== Escherichia coli Ribosomal protein L11 methyltransferase (prmA) [P0A8T1] ==

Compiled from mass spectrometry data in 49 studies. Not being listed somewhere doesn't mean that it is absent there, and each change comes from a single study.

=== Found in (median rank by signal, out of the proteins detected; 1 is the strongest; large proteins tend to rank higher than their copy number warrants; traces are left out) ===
- cultured cells (Escherichia coli with Escherichia virus T7): #610 of 2700 (1 study)
- cultured cells (Escherichia coli with Escherichia phage hildybeyeler): #900 of 2400 (1 study)
- adhered cells: #710 of 1000 (1 study)
- cultured cells: #950 of 1900 (41 studies, middle half 760 to 1100)
- biofilm: #1300 of 2400 (1 study)
- cultured cells (Escherichia coli with Piromyces finnis): #1100 of 1600 (1 study)

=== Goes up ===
- Escherichia coli K-12 cells growing in LB; 90 min outgrowth vs stationary phase (0 min): 5x (n=2)
- Escherichia coli K-12 MG1655 cells grown in Gutnick minimal medium and nitrogen-starved for 24 h; hfq deletion vs wild type: 1.4x (n=3)
- Escherichia coli BW25113 cells grown anaerobically in LB with nitrate; tusA deletion vs wild type: 1.5x (n=3)
- Escherichia coli BW25113 cells grown in M9 minimal medium; glucose plus casamino acids vs glucose only, wild type: 1.5x (n=3)
- human SNU-C5 colorectal cancer cells; EPEC-0 infection (2 h) vs uninfected: 9.8x (n=2)
- human SNU-C5 colorectal cancer cells; EPEC-1 infection (2 h) vs uninfected: 41x (n=2)
- human SNU-C5 colorectal cancer cells; EPEC-2 infection (2 h) vs uninfected: 33x (n=2)
- human SNU-C5 colorectal cancer cells; EPEC-1 TirAA infection (2 h) vs uninfected: 48x (n=2)

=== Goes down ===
- Escherichia coli K-12 MG1655 cultures; 5x rnpA49 amplification vs rnpA49 parent, both at 40 C: 1.4x (n=2)
- Escherichia coli BLR(DE3) cells grown in Luria Bertani broth; stationary phase (22 h) vs exponential phase (3 h): 3.6x (n=5)

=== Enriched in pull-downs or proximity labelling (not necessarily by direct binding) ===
- photoaffinity probe streptavidin pull-downs from Escherichia coli K-12 lysate; phosphohistidine analog probe pull-down vs methyl control probe pull-down: 4.5x (n=3)